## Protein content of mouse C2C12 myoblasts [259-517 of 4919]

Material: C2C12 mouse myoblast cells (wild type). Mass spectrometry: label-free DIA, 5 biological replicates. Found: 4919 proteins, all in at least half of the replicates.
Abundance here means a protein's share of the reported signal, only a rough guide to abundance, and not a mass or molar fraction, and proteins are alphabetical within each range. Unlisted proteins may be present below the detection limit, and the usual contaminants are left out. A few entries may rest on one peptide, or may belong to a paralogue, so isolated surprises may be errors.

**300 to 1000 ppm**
Acetoacetyl-CoA synthetase (Aacs); Alanine--tRNA ligase, cytoplasmic (Aars1); Costars family protein ABRACL (Abracl); 3-ketoacyl-CoA thiolase, mitochondrial (Acaa2); Long-chain specific acyl-CoA dehydrogenase, mitochondrial (Acadl); Very long-chain specific acyl-CoA dehydrogenase, mitochondrial (Acadvl); Cytosolic acyl coenzyme A thioester hydrolase (Acot7); All-trans-retinol dehydrogenase [NAD(+)] ADH7 (Adh7); Activator of 90 kDa heat shock protein ATPase homolog 1 (Ahsa1); Adenylate kinase 2, mitochondrial (Ak2); Aldo-keto reductase family 1 member A1 (Akr1a1); Delta-aminolevulinic acid dehydratase (Alad); Acidic leucine-rich nuclear phosphoprotein 32 family member A (Anp32a); Annexin A7 (Anxa7); Aldehyde oxidase 1 (Aox1); Adenine phosphoribosyltransferase (Aprt); RNA helicase aquarius (Aqr); Actin-related protein 2/3 complex subunit 1B (Arpc1b); Actin-related protein 2/3 complex subunit 2 (Arpc2).
Actin-related protein 2/3 complex subunit 3 (Arpc3); Actin-related protein 2/3 complex subunit 5 (Arpc5); Copper transport protein ATOX1 (Atox1); Sodium/potassium-transporting ATPase subunit alpha-1 (Atp1a1); ATP synthase subunit gamma (Atp5f1c); ATP synthase F(1) complex subunit delta, mitochondrial (Atp5f1d); ATP synthase peripheral stalk subunit b, mitochondrial (Atp5pb); ATP synthase peripheral stalk subunit d, mitochondrial (Atp5pd); V-type proton ATPase catalytic subunit A (Atp6v1a); V-type proton ATPase subunit B, brain isoform (Atp6v1b2); Barrier-to-autointegration factor (Banf1); Brain acid soluble protein 1 (Basp1); eIF5-mimic protein 2 (Bzw1); Calcyclin-binding protein (Cacybp); Cullin-associated NEDD8-dissociated protein 1 (Cand1); Calpain-2 catalytic subunit (Capn2); Catalase (Cat); T-complex protein 1 subunit epsilon (Cct5); CD63 antigen (Cd63).
Cyclin-dependent kinase 1 (Cdk1); Cytoskeleton-associated protein 4 (Ckap4); Chloride intracellular channel protein 4 (Clic4); Clathrin light chain (Clta); UMP-CMP kinase (Cmpk1); Cytosolic non-specific dipeptidase (Cndp2); Coatomer subunit beta (Copb1); Coatomer subunit beta' (Copb2); Coronin-1B (Coro1b); Cytochrome c oxidase subunit 4 isoform 1, mitochondrial (Cox4i1); Cytochrome c oxidase subunit 5B, mitochondrial (Cox5b); Cysteine-rich protein 1 (Crip1); Cysteine-rich protein 2 (Crip2); Alpha-crystallin B chain (Cryab); Cystatin-B (Cstb); Cathepsin B (Ctsb); Src substrate cortactin (Cttn); Aspartate--tRNA ligase, cytoplasmic (Dars1); DNA damage-binding protein 1 (Ddb1).
Dolichyl-diphosphooligosaccharide--protein glycosyltransferase 48 kDa subunit (Ddost); Dihydrolipoyllysine-residue acetyltransferase component of pyruvate dehydrogenase complex, mitochondrial (Dlat); Dihydrolipoyllysine-residue succinyltransferase component of 2-oxoglutarate dehydrogenase complex, mitochondrial (Dlst); Dipeptidyl peptidase 3 (Dpp3); Dihydropyrimidinase-like 3 (Dpysl3); Dynein light chain 1, cytoplasmic (Dynll1); Early endosome antigen 1 (Eea1); EH domain-containing protein 1 (Ehd1); EH domain-containing protein 3 (Ehd3); Eukaryotic translation initiation factor 2 subunit 2 (Eif2s2); Eukaryotic translation initiation factor 2 subunit 3, X-linked (Eif2s3x); Eukaryotic translation initiation factor 3 subunit A (Eif3a); Eukaryotic translation initiation factor 3 subunit C (Eif3c); Eukaryotic translation initiation factor 3 subunit E (Eif3e); Eukaryotic translation initiation factor 5B (Eif5b); Eukaryotic translation initiation factor 6 (Eif6); ELAV-like protein 1 (Elavl1); Elongin-B (Elob); Bifunctional glutamate/proline--tRNA ligase (Eprs1).
Electron transfer flavoprotein subunit alpha, mitochondrial (Etfa); Ezrin (Ezr); rRNA 2'-O-methyltransferase fibrillarin (Fbl); Fumarate hydratase, mitochondrial (Fh); Peptidyl-prolyl cis-trans isomerase FKBP4 (Fkbp4); Peptidyl-prolyl cis-trans isomerase FKBP9 (Fkbp9); Ras GTPase-activating protein-binding protein 1 (G3bp1); Glucose-6-phosphate 1-dehydrogenase X (G6pdx); Galactokinase (Galk1); Lactoylglutathione lyase (Glo1); Glutamate dehydrogenase 1, mitochondrial (Glud1); Aspartate aminotransferase, cytoplasmic (Got1); Glycerol-3-phosphate dehydrogenase, mitochondrial (Gpd2); Histone H1.0 (H1-0); Hexokinase-1 (Hk1); Hydroxymethylglutaryl-CoA synthase, cytoplasmic (Hmgcs1); Heterogeneous nuclear ribonucleoprotein F (Hnrnpf); Heterogeneous nuclear ribonucleoprotein L (Hnrnpl); Heat shock 70 kDa protein 4 (Hspa4).
Isocitrate dehydrogenase [NADP], mitochondrial (Idh2); Isocitrate dehydrogenase [NAD] subunit alpha, mitochondrial (Idh3a); Inosine-5'-monophosphate dehydrogenase 2 (Impdh2); Importin-5 (Ipo5); Ras GTPase-activating-like protein IQGAP1 (Iqgap1); Far upstream element-binding protein 2 (Khsrp); Lysosome-associated membrane glycoprotein 1 (Lamp1); Cytosol aminopeptidase (Lap3); LIM and SH3 domain protein 1 (Lasp1); Lamin-B1 (Lmnb1); Lamin-B2 (Lmnb2); Leucine-rich repeat-containing protein 59 (Lrrc59); Leukotriene A-4 hydrolase (Lta4h); Amine oxidase [flavin-containing] A (Maoa); Mitogen-activated protein kinase 1 (Mapk1); MAM domain-containing glycosylphosphatidylinositol anchor protein 1 (Mdga1); Malate dehydrogenase, cytoplasmic (Mdh1); S-methyl-5'-thioadenosine phosphorylase (Mtap); Cytochrome c oxidase subunit 2 (Mtco2).
C-1-tetrahydrofolate synthase, cytoplasmic (Mthfd1); Myb-binding protein 1A (Mybbp1a); MYG1 exonuclease (Myg1); Unconventional myosin-Ic (Myo1c); Myoferlin (Myof); Nucleosome assembly protein 1-like 1 (Nap1l1); Non-POU domain-containing octamer-binding protein (Nono); NSFL1 cofactor p47 (Nsfl1c); Ornithine aminotransferase, mitochondrial (Oat); Ubiquitin thioesterase OTUB1 (Otub1); Succinyl-CoA:3-ketoacid coenzyme A transferase 1, mitochondrial (Oxct1); Prolyl 4-hydroxylase subunit alpha-1 (P4ha1); Protein kinase C and casein kinase substrate in neurons protein 2 (Pacsin2); Bifunctional phosphoribosylaminoimidazole carboxylase/phosphoribosylaminoimidazole succinocarboxamide synthetase (Paics); Parkinson disease protein 7 homolog (Park7); PDZ and LIM domain protein 1 (Pdlim1); Phosphoglucomutase-1 (Pgm1); Prohibitin 1 (Phb1); Prohibitin-2 (Phb2).
Perilipin-3 (Plin3); Proteolipid protein 2 (Plp2); Inorganic pyrophosphatase (Ppa1); Serine/threonine-protein phosphatase PP1-alpha catalytic subunit (Ppp1ca); Serine/threonine-protein phosphatase PP1-beta catalytic subunit (Ppp1cb); Serine/threonine-protein phosphatase 2A catalytic subunit beta isoform (Ppp2cb); Thioredoxin-dependent peroxide reductase, mitochondrial (Prdx3); Pre-mRNA-processing factor 19 (Prpf19); Proteasome subunit alpha type-2 (Psma2); Proteasome subunit alpha type-3 (Psma3); Proteasome subunit alpha type-4 (Psma4); Proteasome subunit alpha type-5 (Psma5); Proteasome subunit alpha type-6 (Psma6); Proteasome subunit alpha type-7 (Psma7); Proteasome subunit beta type-2 (Psmb2); Proteasome subunit beta type-4 (Psmb4); Proteasome subunit beta type-5 (Psmb5); Proteasome subunit beta type-6 (Psmb6); Proteasome subunit beta type-7 (Psmb7).
26S proteasome regulatory subunit 4 (Psmc1); 26S proteasome regulatory subunit 7 (Psmc2); 26S proteasome regulatory subunit 8 (Psmc5); 26S proteasome regulatory subunit 10B (Psmc6); 26S proteasome non-ATPase regulatory subunit 1 (Psmd1); 26S proteasome non-ATPase regulatory subunit 14 (Psmd14); 26S proteasome non-ATPase regulatory subunit 2 (Psmd2); 26S proteasome non-ATPase regulatory subunit 8 (Psmd8); Parathymosin (Ptms); Ras-related protein Rab-1A (Rab1a); Ras-related protein Rab-2A (Rab2a); Ras-related protein Rab-6A (Rab6a); Ras-related protein Rab-7a (Rab7a); Ran-specific GTPase-activating protein (Ranbp1); Ras-related protein Rap-1b (Rap1b); Arginine--tRNA ligase, cytoplasmic (Rars1); Protein RCC2 (Rcc2); RNA-binding protein with serine-rich domain 1 (Rnps1); Large ribosomal subunit protein eL19 (Rpl19).
Large ribosomal subunit protein eL28 (Rpl28); Large ribosomal subunit protein eL29 (Rpl29); Large ribosomal subunit protein eL42 (Rpl36a); Large ribosomal subunit protein eL43 (Rpl37a); Large ribosomal subunit protein eL38 (Rpl38); Large ribosomal subunit protein eL39 (Rpl39); Large ribosomal subunit protein P1 (Rplp1); Dolichyl-diphosphooligosaccharide--protein glycosyltransferase subunit 1 (Rpn1); Small ribosomal subunit protein eS10 (Rps10); Small ribosomal subunit protein uS19 (Rps15); Small ribosomal subunit protein eS17 (Rps17); Small ribosomal subunit protein eS24 (Rps24); Ubiquitin-ribosomal protein eS31 fusion protein (Rps27a); Small ribosomal subunit protein uS14 (Rps29); Reticulon-4 (Rtn4); RuvB-like 2 (Ruvbl2); Protein S100-A11 (S100a11); GTP-binding protein SAR1a (Sar1a); Serine--tRNA ligase, cytoplasmic (Sars1).
Lysosome membrane protein 2 (Scarb2); Sec1 family domain-containing protein 1 (Scfd1); N-terminal kinase-like protein (Scyl1); Succinate dehydrogenase [ubiquinone] flavoprotein subunit, mitochondrial (Sdha); Septin-11 (Septin11); Septin (Septin7); Septin-9 (Septin9); SERPINE1 mRNA-binding protein 1 (Serbp1); Protein SET (Set); Adapter Sh3bgrl (Sh3bgrl); S-phase kinase-associated protein 1 (Skp1); Mitochondrial adenyl nucleotide antiporter SLC25A24 (Slc25a24); Small nuclear ribonucleoprotein-associated protein B (Snrpb/Snrpn); Small nuclear ribonucleoprotein Sm D2 (Snrpd2); Small nuclear ribonucleoprotein Sm D3 (Snrpd3); NHP2-like protein 1 (Snu13); Sorting nexin 12 (Snx12); Spectrin beta chain, non-erythrocytic 1 (Sptbn1); Sequestosome-1 (Sqstm1).
Spermidine synthase (Srm); Serine/arginine-rich splicing factor 3 (Srsf3); Serine/arginine-rich splicing factor 7 (Srsf7); Translocon-associated protein subunit alpha (Ssr1); Stathmin (Stmn1); Stomatin (Stom); FACT complex subunit (Supt16); Transaldolase (Taldo1); Threonine--tRNA ligase 1, cytoplasmic (Tars1); Transketolase (Tkt); Lamina-associated polypeptide 2, isoforms alpha/zeta (Tmpo); Thymosin beta-4 (Tmsb4x); Tensin-2 (Tns2); DNA topoisomerase 1 (Top1); Transcription intermediary factor 1-beta (Trim28); Tubulin--tyrosine ligase-like protein 12 (Ttll12); Tubulin alpha-4A chain (Tuba4a); Tubulin beta-2B chain (Tubb2b); Tubulin beta-6 chain (Tubb6).
Elongation factor Tu, mitochondrial (Tufm); Thioredoxin domain-containing protein 17 (Txndc17); Thioredoxin domain-containing protein 5 (Txndc5); Thioredoxin-like protein 1 (Txnl1); Thioredoxin reductase 1, cytoplasmic (Txnrd1); UDP-N-acetylhexosamine pyrophosphorylase-like protein 1 (Uap1l1); E3 ubiquitin-protein ligase UBR4 (Ubr4); UTP--glucose-1-phosphate uridylyltransferase (Ugp2); Cytochrome b-c1 complex subunit 1, mitochondrial (Uqcrc1); Ubiquitin carboxyl-terminal hydrolase 14 (Usp14); Valine--tRNA ligase (Vars1); Voltage-dependent anion-selective channel protein 2 (Vdac2); Vacuolar protein sorting-associated protein 35 (Vps35); 5'-3' exoribonuclease 2 (Xrn2); 14-3-3 protein eta (Ywhah).

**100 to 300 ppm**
Acyl-coenzyme A thioesterase 9, mitochondrial (Acot9); Adenylosuccinate synthetase isozyme 2 (Adss2); AP-3 complex subunit beta-1 (Ap3b1); Caspase-3 (Casp3); Aspartyl aminopeptidase (Dnpep); EH domain-containing protein 4 (Ehd4); Lysine--tRNA ligase (Kars1); Myotrophin (Mtpn).
Nuclear migration protein nudC (Nudc); Pyruvate dehydrogenase E1 component subunit alpha, somatic form, mitochondrial (Pdha1); Peroxiredoxin-4 (Prdx4); 26S proteasome non-ATPase regulatory subunit 4 (Psmd4); Ras-related protein Rab-5C (Rab5c); Tight junction protein 1 (Tjp1); Twinfilin-1 (Twf1); Protein unc-119 homolog B (Unc119b).